# fusA – Elongation factor G 1, Pseudomonas putida [Q88QN8]

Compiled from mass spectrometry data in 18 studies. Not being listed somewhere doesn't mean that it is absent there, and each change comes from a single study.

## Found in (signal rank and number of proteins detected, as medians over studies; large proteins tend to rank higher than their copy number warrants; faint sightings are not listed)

- cultured cells  #4 of 2000 (17 studies, middle half 3 to 9)

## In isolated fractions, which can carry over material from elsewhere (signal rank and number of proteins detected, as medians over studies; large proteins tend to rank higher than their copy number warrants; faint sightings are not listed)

- cultured cells, membranes  #5 of 2400 (1 study)
- cultured cells, culture medium  #140 of 470 (1 study)

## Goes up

- 2-aminoethylphosphonate as sole phosphorus source vs low phosphate — membrane-enriched fraction of cultured Pseudomonas putida BIRD-1 ΔaepXVW mutant cells — 1.7× (n=3)

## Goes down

- 30 mM NaF vs no NaF in PP_3125 deletion — Pseudomonas putida KT2440 cells in early exponential growth — 1.9× (n=3)
- 0.2 mM NaF vs no NaF in crcB deletion — Pseudomonas putida KT2440 cells in early exponential growth — 1.5× (n=3)